# Yersinia pestis aspS (Aspartate--tRNA ligase)

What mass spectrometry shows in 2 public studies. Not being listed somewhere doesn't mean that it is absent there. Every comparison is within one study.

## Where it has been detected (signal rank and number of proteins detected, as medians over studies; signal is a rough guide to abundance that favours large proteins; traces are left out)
* flea proventriculus (Yersinia pestis with Xenopsylla cheopis) | rank 170 of 1300 (1 study)
* cultured cells | rank 190 of 1600 (1 study)

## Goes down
* Yersinia pestis KIM10+ grown in LB broth at 37 °C to mid-exponential phase | hdfR deletion vs wild type, grown at 37 °C | 1.7-fold (n=5)